# Drosophila melanogaster ND-20L (NADH dehydrogenase (Ubiquinone) 20 kDa subunit-like, isoform A) [Q9VAK5]

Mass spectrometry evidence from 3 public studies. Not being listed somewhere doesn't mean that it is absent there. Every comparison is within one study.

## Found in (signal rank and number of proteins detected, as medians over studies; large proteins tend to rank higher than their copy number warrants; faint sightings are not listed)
- head; no. 1700 of 5300 (1 study)
- testis; no. 1900 of 5700 (1 study)
- flight muscle; no. 1400 of 2200 (1 study)